PSMA4 Proteasome subunit alpha type, Equus caballus

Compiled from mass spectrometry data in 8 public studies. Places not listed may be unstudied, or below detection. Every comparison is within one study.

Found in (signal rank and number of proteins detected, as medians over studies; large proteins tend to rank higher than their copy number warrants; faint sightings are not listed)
- right ventricle | #710 of 4600 (1 study)
- left atrium | #680 of 3100 (3 studies, 650 to 940)
- seminal plasma | #300 of 550 (1 study)
- right atrium | #820 of 3900 (2 studies, 780 to 870)
- articular cartilage | #780 of 3000 (1 study)
- left ventricle | #910 of 3600 (2 studies, 870 to 940)
- myofibroblasts | #900 of 3200 (1 study)
- common digital extensor tendon | #990 of 3800 (1 study)
- superficial digital flexor tendon | #1100 of 4600 (1 study)
- deep digital flexor tendon | #1100 of 3900 (1 study)
- endometrium | #830 of 2000 (1 study)